# gei-17 (E3 SUMO-protein ligase gei-17) in Caenorhabditis elegans

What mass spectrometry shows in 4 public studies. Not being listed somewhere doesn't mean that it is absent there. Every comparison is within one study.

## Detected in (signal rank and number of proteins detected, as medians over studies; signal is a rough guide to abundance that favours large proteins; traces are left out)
• whole animal — rank 1400 of 6000 (1 study)
• whole organism — rank 2200 of 4300 (2 studies, 2200 to 2300)
• young adult — rank 3300 of 5400 (1 study)

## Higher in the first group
• cisplatin (300 ug/ml, 6 h) vs untreated, in sek-1 mutants — 1-day-old adult Caenorhabditis elegans sek-1 mutant worms — 1.5x (n=4)